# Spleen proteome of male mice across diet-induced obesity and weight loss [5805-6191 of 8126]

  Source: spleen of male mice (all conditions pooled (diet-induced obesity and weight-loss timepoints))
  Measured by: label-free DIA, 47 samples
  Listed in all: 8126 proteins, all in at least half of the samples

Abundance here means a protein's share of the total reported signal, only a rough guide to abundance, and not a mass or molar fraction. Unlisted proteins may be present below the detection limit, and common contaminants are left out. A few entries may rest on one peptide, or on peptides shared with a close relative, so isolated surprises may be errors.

| Rank | Symbol | Protein id | Share (ppm) | Seen in |
| --- | --- | --- | --- | --- |
| 5805 | Eloa | Q8CB77 | 6.5 | 47/47 |
| 5806 | Dnmt3a | O88508 | 6.5 | 47/47 |
| 5807 | Scaf1 | Q5U4C3 | 6.5 | 47/47 |
| 5808 | Ppm1m | Q8BU27 | 6.5 | 40/47 |
| 5809 | Meak7 | Q8K0P3 | 6.5 | 44/47 |
| 5810 | Tspan31/Tspan13 | Q9CQ88 | 6.5 | 34/47 |
| 5811 | Dennd6a | Q8BH65 | 6.5 | 47/47 |
| 5812 | Cyhr1 | Q9QXA1 | 6.5 | 47/47 |
| 5813 | Haus8 | Q99L00 | 6.5 | 46/47 |
| 5814 | Sp2 | Q9D2H6 | 6.5 | 47/47 |
| 5815 | Plekha1 | Q8BUL6 | 6.5 | 47/47 |
| 5816 | Syn2 | Q64332 | 6.4 | 47/47 |
| 5817 | Xpc | P51612 | 6.4 | 47/47 |
| 5818 | Cdca8 | Q8BHX3 | 6.4 | 46/47 |
| 5819 | Elp6 | Q8BK75 | 6.4 | 47/47 |
| 5820 | Usp12 | Q9D9M2 | 6.4 | 47/47 |
| 5821 | Itih3 | Q61704 | 6.4 | 47/47 |
| 5822 | Itpkc | Q7TS72 | 6.4 | 47/47 |
| 5823 | Elp5 | Q99L85 | 6.4 | 47/47 |
| 5824 | Haus3 | Q8QZX2 | 6.4 | 47/47 |
| 5825 | Rcbtb2 | Q99LJ7 | 6.4 | 47/47 |
| 5826 | Fads1 | Q920L1 | 6.4 | 47/47 |
| 5827 | Maf1 | Q9D0U6 | 6.4 | 47/47 |
| 5828 | Cog8 | Q9JJA2 | 6.4 | 47/47 |
| 5829 | Atg2a | Q6P4T0 | 6.4 | 47/47 |
| 5830 | Hbs1l | Q69ZS7 | 6.4 | 47/47 |
| 5831 | Selenom | Q8VHC3 | 6.4 | 47/47 |
| 5832 | Aifm2 | Q8BUE4 | 6.4 | 47/47 |
| 5833 | Fbxo45 | Q8K3B1 | 6.4 | 45/47 |
| 5834 | Snx11 | Q91WL6 | 6.4 | 46/47 |
| 5835 | Mtif3 | Q9CZD5 | 6.4 | 47/47 |
| 5836 | Taf2 | Q8C176 | 6.4 | 47/47 |
| 5837 | Gpn3 | Q9D3W4 | 6.4 | 47/47 |
| 5838 | Thada | A8C756 | 6.4 | 47/47 |
| 5839 | Med1 | Q925J9 | 6.4 | 47/47 |
| 5840 | Camsap2 | Q8C1B1 | 6.4 | 47/47 |
| 5841 | Mcemp1 | Q9D8U6 | 6.4 | 47/47 |
| 5842 | Trappc14 | Q3UTZ3 | 6.4 | 47/47 |
| 5843 | Sumf1 | Q8R0F3 | 6.4 | 47/47 |
| 5844 | Eno2 | P17183 | 6.4 | 47/47 |
| 5845 | P01804 | P01804 | 6.3 | 28/47 |
| 5846 | Haus5 | Q9D786 | 6.3 | 47/47 |
| 5847 | Pias4 | Q9JM05 | 6.3 | 47/47 |
| 5848 | Jak2 | Q62120 | 6.3 | 47/47 |
| 5849 | Atf7 | Q8R0S1 | 6.3 | 47/47 |
| 5850 | Thrsp | Q62264 | 6.3 | 45/47 |
| 5851 | Mkrn1 | Q9QXP6 | 6.3 | 45/47 |
| 5852 | Traf7 | Q922B6 | 6.3 | 47/47 |
| 5853 | Dhx33 | Q80VY9 | 6.3 | 47/47 |
| 5854 | Klhdc4 | Q921I2 | 6.3 | 47/47 |
| 5855 | Mad2l1bp | Q9DCX1 | 6.3 | 45/47 |
| 5856 | Zyg11b | Q3UFS0 | 6.3 | 47/47 |
| 5857 | Cmss1 | Q9CZT6 | 6.3 | 47/47 |
| 5858 | Kdm3a | Q6PCM1 | 6.3 | 38/47 |
| 5859 | H2-Q8 | P14430 | 6.3 | 46/47 |
| 5860 | Stfa2 | P35174 | 6.3 | 44/47 |
| 5861 | Pofut2 | Q8VHI3 | 6.3 | 47/47 |
| 5862 | Dkk4 | Q8VEJ3 | 6.3 | 45/47 |
| 5863 | Nol12 | Q8BG17 | 6.3 | 46/47 |
| 5864 | Col7a1 | Q63870 | 6.3 | 47/47 |
| 5865 | Rsl24d1 | Q99L28 | 6.3 | 47/47 |
| 5866 | Il2rg | P34902 | 6.3 | 47/47 |
| 5867 | Zfand1 | Q8BFR6 | 6.3 | 44/47 |
| 5868 | Elp4 | Q9ER73 | 6.3 | 47/47 |
| 5869 | Coq3 | Q8BMS4 | 6.3 | 47/47 |
| 5870 | Nfic | P70255 | 6.3 | 47/47 |
| 5871 | Dnajc17 | Q91WT4 | 6.3 | 47/47 |
| 5872 | Dlgap5 | Q8K4R9 | 6.3 | 41/47 |
| 5873 | Sfswap | Q3USH5 | 6.3 | 47/47 |
| 5874 | Smad3 | Q8BUN5 | 6.3 | 47/47 |
| 5875 | Ahsa2 | Q8N9S3 | 6.3 | 44/47 |
| 5876 | Cd300ld3 | Q6SJQ5 | 6.3 | 41/47 |
| 5877 | Pld2 | P97813 | 6.3 | 45/47 |
| 5878 | Dhx57 | Q6P5D3 | 6.3 | 47/47 |
| 5879 | Micu1 | Q8VCX5 | 6.3 | 47/47 |
| 5880 | Ddx24 | Q9ESV0 | 6.3 | 47/47 |
| 5881 | Farp1 | F8VPU2 | 6.3 | 47/47 |
| 5882 | Slc25a16 | Q8C0K5 | 6.2 | 37/47 |
| 5883 | Mafb | P54841 | 6.2 | 38/47 |
| 5884 | Pbx1 | P41778 | 6.2 | 46/47 |
| 5885 | Tasor | Q69ZR9 | 6.2 | 47/47 |
| 5886 | Smg8 | Q8VE18 | 6.2 | 47/47 |
| 5887 | Btg3 | P50615 | 6.2 | 37/47 |
| 5888 | Epcam | Q99JW5 | 6.2 | 36/47 |
| 5889 | Pcbp3 | P57722 | 6.2 | 46/47 |
| 5890 | Lgsn | Q8CIX8 | 6.2 | 47/47 |
| 5891 | Q9CYI0 | Q9CYI0 | 6.2 | 47/47 |
| 5892 | Colec12 | Q8K4Q8 | 6.2 | 47/47 |
| 5893 | Arg1 | Q61176 | 6.2 | 38/47 |
| 5894 | Men1 | O88559 | 6.2 | 47/47 |
| 5895 | Pacs2 | Q3V3Q7 | 6.2 | 47/47 |
| 5896 | Fez2 | Q6TYB5 | 6.2 | 47/47 |
| 5897 | Antxr2 | Q6DFX2 | 6.2 | 47/47 |
| 5898 | Ehmt1 | Q5DW34 | 6.2 | 47/47 |
| 5899 | Coa7 | Q921H9 | 6.2 | 46/47 |
| 5900 | Letmd1 | Q924L1 | 6.2 | 47/47 |
| 5901 | Jam3 | Q9D8B7 | 6.2 | 47/47 |
| 5902 | Ermap | Q9JLN5 | 6.2 | 47/47 |
| 5903 | Mtres1 | Q9CQF4 | 6.2 | 46/47 |
| 5904 | Tmem26 | Q3UP23 | 6.2 | 47/47 |
| 5905 | Carmil1 | Q6EDY6 | 6.2 | 47/47 |
| 5906 | Sh2d3c | Q9QZS8 | 6.2 | 47/47 |
| 5907 | Bet1 | O35623 | 6.2 | 47/47 |
| 5908 | Crtc2 | Q3U182 | 6.2 | 47/47 |
| 5909 | Gnpat | P98192 | 6.2 | 47/47 |
| 5910 | Rb1 | P13405 | 6.2 | 47/47 |
| 5911 | Rrad | O88667 | 6.2 | 47/47 |
| 5912 | Erc1 | Q99MI1 | 6.2 | 47/47 |
| 5913 | C2cd2l | Q80X80 | 6.2 | 47/47 |
| 5914 | B3gat3 | P58158 | 6.2 | 47/47 |
| 5915 | Rbsn | Q80Y56 | 6.2 | 47/47 |
| 5916 | Chdh | Q8BJ64 | 6.2 | 47/47 |
| 5917 | Coq8a | Q60936 | 6.2 | 47/47 |
| 5918 | Gale | Q8R059 | 6.2 | 47/47 |
| 5919 | Wrap53 | Q8VC51 | 6.2 | 47/47 |
| 5920 | Syngr1 | O55100 | 6.2 | 35/47 |
| 5921 | Gpr183 | Q3U6B2 | 6.2 | 47/47 |
| 5922 | Smim14 | Q91VT8 | 6.2 | 47/47 |
| 5923 | Phospho2 | Q9D9M5 | 6.2 | 41/47 |
| 5924 | Pan2 | Q8BGF7 | 6.1 | 47/47 |
| 5925 | Tsc2 | Q61037 | 6.1 | 47/47 |
| 5926 | Rbm15b | Q6PHZ5 | 6.1 | 47/47 |
| 5927 | Nagpa | Q8BJ48 | 6.1 | 47/47 |
| 5928 | Igkv7-33 | P01632 | 6.1 | 40/47 |
| 5929 | Ankrd28 | Q505D1 | 6.1 | 47/47 |
| 5930 | Stard3 | Q61542 | 6.1 | 45/47 |
| 5931 | Ormdl3 | Q9CPZ6 | 6.1 | 47/47 |
| 5932 | Kat5 | Q8CHK4 | 6.1 | 47/47 |
| 5933 | Otud4 | B2RRE7 | 6.1 | 47/47 |
| 5934 | Tomm40l | Q9CZR3 | 6.1 | 47/47 |
| 5935 | Nr2c2ap | Q3TV70 | 6.1 | 46/47 |
| 5936 | Bcar1 | Q61140 | 6.1 | 47/47 |
| 5937 | Bin3 | Q9JI08 | 6.1 | 44/47 |
| 5938 | Gnl3l | Q6PGG6 | 6.1 | 47/47 |
| 5939 | Ulk3 | Q3U3Q1 | 6.1 | 47/47 |
| 5940 | Ckmt1 | P30275 | 6.1 | 37/47 |
| 5941 | Ddhd2 | Q80Y98 | 6.1 | 47/47 |
| 5942 | Fnbp1l | Q8K012 | 6.1 | 47/47 |
| 5943 | Fgf2 | P15655 | 6.1 | 47/47 |
| 5944 | Brap | Q99MP8 | 6.1 | 47/47 |
| 5945 | Nkap | Q9D0F4 | 6.1 | 47/47 |
| 5946 | Msl1 | Q6PDM1 | 6.1 | 47/47 |
| 5947 | Txnrd3 | Q99MD6 | 6.1 | 47/47 |
| 5948 | Tnks1bp1 | P58871 | 6.1 | 47/47 |
| 5949 | Q3UE31 | Q3UE31 | 6.1 | 46/47 |
| 5950 | Smug1 | Q6P5C5 | 6.1 | 47/47 |
| 5951 | Ccdc137 | Q8R0K4 | 6.1 | 47/47 |
| 5952 | Mrpl51 | Q9CPY1 | 6.1 | 47/47 |
| 5953 | Mrpl53 | Q9D1H8 | 6.1 | 43/47 |
| 5954 | Krit1 | Q6S5J6 | 6.1 | 47/47 |
| 5955 | Dhcr24 | Q8VCH6 | 6.1 | 47/47 |
| 5956 | Agpat5 | Q9D1E8 | 6.1 | 47/47 |
| 5957 | Rbm33 | Q9CXK9 | 6.1 | 47/47 |
| 5958 | Mkln1 | O89050 | 6.1 | 47/47 |
| 5959 | Cyb561d2 | Q9WUE3 | 6.1 | 40/47 |
| 5960 | Papln | Q9EPX2 | 6.1 | 47/47 |
| 5961 | Tceanc2 | Q8R2M0 | 6.1 | 47/47 |
| 5962 | Mocs1 | Q5RKZ7 | 6 | 47/47 |
| 5963 | Msh3 | P13705 | 6 | 47/47 |
| 5964 | Eya3 | P97480 | 6 | 47/47 |
| 5965 | Rhbdd1 | Q8BHC7 | 6 | 36/47 |
| 5966 | B3GNT2 | Q9Z222 | 6 | 46/47 |
| 5967 | Cand2 | Q6ZQ73 | 6 | 47/47 |
| 5968 | Cnst | Q8CBC4 | 6 | 47/47 |
| 5969 | Hcar2 | Q9EP66 | 6 | 47/47 |
| 5970 | Flcn | Q8QZS3 | 6 | 47/47 |
| 5971 | Synm | Q70IV5 | 6 | 47/47 |
| 5972 | Zbtb1 | Q91VL9 | 6 | 46/47 |
| 5973 | Tspan15 | F7BWT7 | 6 | 47/47 |
| 5974 | Tssc4 | Q9JHE7 | 6 | 47/47 |
| 5975 | Rusf1 | Q91W34 | 6 | 47/47 |
| 5976 | Il1rap | Q61730 | 6 | 47/47 |
| 5977 | Xpo6 | Q924Z6 | 6 | 47/47 |
| 5978 | Mrpl10 | Q3TBW2 | 6 | 47/47 |
| 5979 | Slc39a10 | Q6P5F6 | 6 | 44/47 |
| 5980 | Smg5 | Q6ZPY2 | 6 | 47/47 |
| 5981 | Shfl | Q8CAK3 | 6 | 47/47 |
| 5982 | Bltp2 | Q5SYL3 | 6 | 47/47 |
| 5983 | Yju2 | Q9D6J3 | 6 | 47/47 |
| 5984 | Pex3 | Q9QXY9 | 6 | 47/47 |
| 5985 | Ssbp3 | Q9D032 | 6 | 47/47 |
| 5986 | Chek2 | Q9Z265 | 6 | 45/47 |
| 5987 | Akna | Q80VW7 | 6 | 47/47 |
| 5988 | Tram2 | Q924Z5 | 6 | 47/47 |
| 5989 | Ino80 | Q6ZPV2 | 6 | 47/47 |
| 5990 | Irgq | Q8VIM9 | 6 | 47/47 |
| 5991 | Sbspon | Q3UPR9 | 6 | 44/47 |
| 5992 | Lmbrd2 | Q8C561 | 6 | 47/47 |
| 5993 | Mcur1 | Q9CXD6 | 6 | 47/47 |
| 5994 | Camk4 | P08414 | 6 | 47/47 |
| 5995 | Tyw1 | Q8BJM7 | 6 | 47/47 |
| 5996 | Dnajb12 | Q9QYI4 | 5.9 | 47/47 |
| 5997 | Txndc15 | Q6P6J9 | 5.9 | 46/47 |
| 5998 | Foxred1 | Q3TQB2 | 5.9 | 47/47 |
| 5999 | Dgke | Q9R1C6 | 5.9 | 47/47 |
| 6000 | Exoc6b | A6H5Z3 | 5.9 | 47/47 |
| 6001 | Xiap | Q60989 | 5.9 | 47/47 |
| 6002 | Mapre3 | Q6PER3 | 5.9 | 47/47 |
| 6003 | Rgs12 | Q8CGE9 | 5.9 | 45/47 |
| 6004 | Zcchc17 | Q9ESX4 | 5.9 | 47/47 |
| 6005 | Prkci | Q62074 | 5.9 | 45/47 |
| 6006 | Clip2 | Q9Z0H8 | 5.9 | 47/47 |
| 6007 | Med11 | Q9D8C6 | 5.9 | 47/47 |
| 6008 | Appl2 | Q8K3G9 | 5.9 | 47/47 |
| 6009 | Optn | Q8K3K8 | 5.9 | 47/47 |
| 6010 | Mthfr | Q9WU20 | 5.9 | 47/47 |
| 6011 | Slc39a11 | Q8BWY7 | 5.9 | 47/47 |
| 6012 | Dipk1a | Q9D6I7 | 5.9 | 47/47 |
| 6013 | Cxxc1 | Q9CWW7 | 5.9 | 47/47 |
| 6014 | Ddx54 | Q8K4L0 | 5.9 | 47/47 |
| 6015 | Birc2 | Q62210 | 5.9 | 47/47 |
| 6016 | Tab1 | Q8CF89 | 5.9 | 47/47 |
| 6017 | Otub2 | Q9CQX0 | 5.9 | 47/47 |
| 6018 | Zfyve16 | Q80U44 | 5.9 | 44/47 |
| 6019 | Prmt7 | Q922X9 | 5.9 | 41/47 |
| 6020 | Ppp4r3b | Q922R5 | 5.9 | 47/47 |
| 6021 | Rpap1 | Q80TE0 | 5.9 | 47/47 |
| 6022 | Cd300lg | Q1ERP8 | 5.9 | 47/47 |
| 6023 | Ccna2 | P51943 | 5.9 | 37/47 |
| 6024 | Ltv1 | Q6NSQ7 | 5.9 | 47/47 |
| 6025 | Taf13 | P61216 | 5.8 | 47/47 |
| 6026 | Fpr2 | O88536 | 5.8 | 34/47 |
| 6027 | Zfp26 | P10076 | 5.8 | 32/47 |
| 6028 | Plod1 | Q9R0E2 | 5.8 | 47/47 |
| 6029 | Fmr1 | P35922 | 5.8 | 47/47 |
| 6030 | Cux1 | P70403 | 5.8 | 47/47 |
| 6031 | Triobp | Q99KW3 | 5.8 | 47/47 |
| 6032 | Rcbtb1 | Q6NXM2 | 5.8 | 47/47 |
| 6033 | Hdac3 | O88895 | 5.8 | 47/47 |
| 6034 | C5ar1 | P30993 | 5.8 | 46/47 |
| 6035 | Snx33 | Q4VAA7 | 5.8 | 47/47 |
| 6036 | Zhx1 | P70121 | 5.8 | 47/47 |
| 6037 | Necap1 | Q9CR95 | 5.8 | 47/47 |
| 6038 | Srr | Q9QZX7 | 5.8 | 46/47 |
| 6039 | Cdk19 | Q8BWD8 | 5.8 | 47/47 |
| 6040 | Atg16l1 | Q8C0J2 | 5.8 | 47/47 |
| 6041 | Proc | P33587 | 5.8 | 47/47 |
| 6042 | Timm10b | Q9WV96 | 5.8 | 47/47 |
| 6043 | Mapk4 | Q6P5G0 | 5.8 | 37/47 |
| 6044 | Pdcd1 | Q02242 | 5.8 | 44/47 |
| 6045 | Mpp7 | Q8BVD5 | 5.8 | 47/47 |
| 6046 | Rnf170 | Q8CBG9 | 5.8 | 47/47 |
| 6047 | Itgb1bp1 | O35671 | 5.8 | 47/47 |
| 6048 | Pde3a | Q9Z0X4 | 5.8 | 47/47 |
| 6049 | Zmiz2 | Q8CIE2 | 5.8 | 47/47 |
| 6050 | Bcl11b | Q99PV8 | 5.8 | 47/47 |
| 6051 | Snap47 | Q8R570 | 5.8 | 47/47 |
| 6052 | Art2b | O35975 | 5.8 | 47/47 |
| 6053 | Tatdn1 | Q6P8M1 | 5.8 | 47/47 |
| 6054 | Dcp1b | Q3U564 | 5.8 | 43/47 |
| 6055 | Ccl19 | O70460 | 5.8 | 27/47 |
| 6056 | Atp11a | P98197 | 5.8 | 47/47 |
| 6057 | Rnase4 | Q9JJH1 | 5.8 | 34/47 |
| 6058 | Tmem186 | Q9CR76 | 5.8 | 47/47 |
| 6059 | Tango2 | P54797 | 5.8 | 47/47 |
| 6060 | Ipo13 | Q8K0C1 | 5.8 | 47/47 |
| 6061 | Ascc2 | Q91WR3 | 5.8 | 47/47 |
| 6062 | Nckipsd | Q9ESJ4 | 5.8 | 47/47 |
| 6063 | Dapl1 | Q9D757 | 5.7 | 47/47 |
| 6064 | Gtpbp8 | Q9CY28 | 5.7 | 47/47 |
| 6065 | Angptl2 | Q9R045 | 5.7 | 47/47 |
| 6066 | Ugcg | O88693 | 5.7 | 47/47 |
| 6067 | Tmem201 | A2A8U2 | 5.7 | 47/47 |
| 6068 | Lef1 | P27782 | 5.7 | 45/47 |
| 6069 | Reps2 | Q80XA6 | 5.7 | 47/47 |
| 6070 | Chn2 | Q80XD1 | 5.7 | 47/47 |
| 6071 | Timm21 | Q8CCM6 | 5.7 | 46/47 |
| 6072 | Il10rb | Q61190 | 5.7 | 46/47 |
| 6073 | Hira | Q61666 | 5.7 | 47/47 |
| 6074 | Pigo | Q9JJI6 | 5.7 | 47/47 |
| 6075 | Pdcd2 | P46718 | 5.7 | 47/47 |
| 6076 | Wdr13 | Q91V09 | 5.7 | 47/47 |
| 6077 | Reg3b | P35230 | 5.7 | 43/47 |
| 6078 | Sgcb | P82349 | 5.7 | 47/47 |
| 6079 | Lin54 | Q571G4 | 5.7 | 36/47 |
| 6080 | Tdp2 | Q9JJX7 | 5.7 | 47/47 |
| 6081 | Ralgapa1 | Q6GYP7 | 5.7 | 47/47 |
| 6082 | Ltbp2 | O08999 | 5.7 | 47/47 |
| 6083 | Scyl3 | Q9DBQ7 | 5.7 | 47/47 |
| 6084 | Haus4 | Q8BFT2 | 5.7 | 47/47 |
| 6085 | Adgre4 | Q91ZE5 | 5.7 | 47/47 |
| 6086 | Dip2a | Q8BWT5 | 5.7 | 47/47 |
| 6087 | Lias | Q99M04 | 5.7 | 47/47 |
| 6088 | Tmem134 | Q8R0J4 | 5.7 | 47/47 |
| 6089 | Ccdc88c | Q6VGS5 | 5.7 | 47/47 |
| 6090 | Fra10ac1 | Q8BP78 | 5.7 | 43/47 |
| 6091 | Specc1 | Q5SXY1 | 5.7 | 47/47 |
| 6092 | Pcolce | Q61398 | 5.7 | 47/47 |
| 6093 | Rexo4 | Q6PAQ4 | 5.7 | 47/47 |
| 6094 | Slc46a3 | Q9DC26 | 5.7 | 46/47 |
| 6095 | Anln | Q8K298 | 5.7 | 45/47 |
| 6096 | Pusl1 | A2ADA5 | 5.7 | 47/47 |
| 6097 | Alox5 | P48999 | 5.6 | 47/47 |
| 6098 | Mmaa | Q8C7H1 | 5.6 | 47/47 |
| 6099 | Traf6 | P70196 | 5.6 | 45/47 |
| 6100 | Sidt2 | Q8CIF6 | 5.6 | 47/47 |
| 6101 | Asb6 | Q91ZU1 | 5.6 | 47/47 |
| 6102 | Tgoln1 | Q62313 | 5.6 | 47/47 |
| 6103 | Dhx40 | Q6PE54 | 5.6 | 47/47 |
| 6104 | Xrcc4 | Q924T3 | 5.6 | 47/47 |
| 6105 | Pus7l | Q8CE46 | 5.6 | 47/47 |
| 6106 | Wars2 | Q9CYK1 | 5.6 | 47/47 |
| 6107 | Cep128 | Q8BI22 | 5.6 | 41/47 |
| 6108 | Ptgfrn | Q9WV91 | 5.6 | 47/47 |
| 6109 | Nos3 | P70313 | 5.6 | 47/47 |
| 6110 | Tmem35b | Q3U0Y2 | 5.6 | 47/47 |
| 6111 | Vps37a | Q8CHS8 | 5.6 | 47/47 |
| 6112 | Kif23 | E9Q5G3 | 5.6 | 47/47 |
| 6113 | Mpv17 | P19258 | 5.6 | 47/47 |
| 6114 | Lyz1 | P17897 | 5.6 | 31/47 |
| 6115 | Afg3l1 | Q920A7 | 5.6 | 47/47 |
| 6116 | Gpt | Q8QZR5 | 5.6 | 44/47 |
| 6117 | Oplah | Q8K010 | 5.6 | 47/47 |
| 6118 | Eif2ak1 | Q9Z2R9 | 5.6 | 45/47 |
| 6119 | Pced1b | Q8BGX1 | 5.6 | 44/47 |
| 6120 | Tlk1 | Q8C0V0 | 5.6 | 47/47 |
| 6121 | Snx8 | Q8CFD4 | 5.6 | 47/47 |
| 6122 | Tsen34 | Q8BMZ5 | 5.6 | 47/47 |
| 6123 | Ncapg2 | Q6DFV1 | 5.6 | 47/47 |
| 6124 | Kctd10 | Q922M3 | 5.6 | 47/47 |
| 6125 | Homer3 | Q99JP6 | 5.6 | 47/47 |
| 6126 | Dars2 | Q8BIP0 | 5.6 | 47/47 |
| 6127 | Patl1 | Q3TC46 | 5.6 | 47/47 |
| 6128 | Ache | P21836 | 5.6 | 47/47 |
| 6129 | Slc38a10 | Q5I012 | 5.6 | 47/47 |
| 6130 | Braf | P28028 | 5.6 | 47/47 |
| 6131 | Ms4a4d | Q99N05 | 5.5 | 41/47 |
| 6132 | Slc38a5 | Q3U1J0 | 5.5 | 41/47 |
| 6133 | Prpf18 | Q8BM39 | 5.5 | 47/47 |
| 6134 | Sema4a | Q62178 | 5.5 | 47/47 |
| 6135 | Klc3 | Q91W40 | 5.5 | 47/47 |
| 6136 | Gemin5 | Q8BX17 | 5.5 | 47/47 |
| 6137 | Slc12a4 | Q9JIS8 | 5.5 | 47/47 |
| 6138 | Nudt8 | Q9CR24 | 5.5 | 47/47 |
| 6139 | Spty2d1 | Q68FG3 | 5.5 | 46/47 |
| 6140 | Dnajc21 | E9Q8D0 | 5.5 | 47/47 |
| 6141 | Fbxo30 | Q8BJL1 | 5.5 | 47/47 |
| 6142 | Mdm1 | Q9D067 | 5.5 | 47/47 |
| 6143 | Slco2b1 | Q8BXB6 | 5.5 | 47/47 |
| 6144 | Ap4m1 | Q9JKC7 | 5.5 | 47/47 |
| 6145 | Clcn4 | Q61418 | 5.5 | 47/47 |
| 6146 | Uqcc4 | Q6RUT7 | 5.5 | 44/47 |
| 6147 | Ift25 | Q9D6H2 | 5.5 | 47/47 |
| 6148 | Snx29 | Q9D3S3 | 5.5 | 47/47 |
| 6149 | Elapor2 | Q3UZV7 | 5.5 | 47/47 |
| 6150 | Cbs | Q91WT9 | 5.5 | 41/47 |
| 6151 | Relch | Q148V7 | 5.5 | 47/47 |
| 6152 | Lss | Q8BLN5 | 5.5 | 45/47 |
| 6153 | Rif1 | Q6PR54 | 5.5 | 47/47 |
| 6154 | Mettl14 | Q3UIK4 | 5.5 | 47/47 |
| 6155 | Gpam | Q61586 | 5.5 | 47/47 |
| 6156 | Cd300lf | Q6SJQ7 | 5.5 | 47/47 |
| 6157 | Chst3 | O88199 | 5.5 | 43/47 |
| 6158 | Itpk1 | Q8BYN3 | 5.5 | 47/47 |
| 6159 | Hhex | P43120 | 5.5 | 41/47 |
| 6160 | Slc35c2 | Q8VCX2 | 5.5 | 40/47 |
| 6161 | Tmem104 | Q3TB48 | 5.4 | 45/47 |
| 6162 | Dis3l | Q8C0S1 | 5.4 | 47/47 |
| 6163 | Tlcd4 | Q8CGF5 | 5.4 | 35/47 |
| 6164 | Nup42 | Q8CIC2 | 5.4 | 46/47 |
| 6165 | Cplx1/Cplx2 | P63040 | 5.4 | 30/47 |
| 6166 | Btnl10 | Q9JK39 | 5.4 | 39/47 |
| 6167 | Ubn2 | Q80WC1 | 5.4 | 46/47 |
| 6168 | Anapc5 | Q8BTZ4 | 5.4 | 47/47 |
| 6169 | Setd2 | E9Q5F9 | 5.4 | 47/47 |
| 6170 | Tbc1d8b | A3KGB4 | 5.4 | 47/47 |
| 6171 | Q8C708 | Q8C708 | 5.4 | 47/47 |
| 6172 | Ago3 | Q8CJF9 | 5.4 | 45/47 |
| 6173 | Rrm2b | Q6PEE3 | 5.4 | 47/47 |
| 6174 | Cdyl2 | Q9D5D8 | 5.4 | 47/47 |
| 6175 | Polr2m | Q6P6I6 | 5.4 | 47/47 |
| 6176 | Prkrip1 | Q9CWV6 | 5.4 | 47/47 |
| 6177 | Pla2g4c | Q64GA5 | 5.4 | 46/47 |
| 6178 | Iap | P03975 | 5.4 | 47/47 |
| 6179 | Pop5 | Q9DB28 | 5.4 | 47/47 |
| 6180 | Reck | Q9Z0J1 | 5.4 | 47/47 |
| 6181 | Triap1 | Q9D8Z2 | 5.4 | 44/47 |
| 6182 | Saraf | Q8R3Q0 | 5.4 | 47/47 |
| 6183 | L3mbtl3 | Q8BLB7 | 5.4 | 47/47 |
| 6184 | Taf11 | Q99JX1 | 5.4 | 47/47 |
| 6185 | Fry | E9Q8I9 | 5.4 | 47/47 |
| 6186 | Ggps1 | Q9WTN0 | 5.4 | 47/47 |
| 6187 | Ap5b1 | Q3TAP4 | 5.4 | 47/47 |
| 6188 | Pole2 | O54956 | 5.4 | 38/47 |
| 6189 | Cenph | Q9QYM8 | 5.4 | 38/47 |
| 6190 | Riok1 | Q922Q2 | 5.4 | 47/47 |
| 6191 | Brpf1 | B2RRD7 | 5.3 | 47/47 |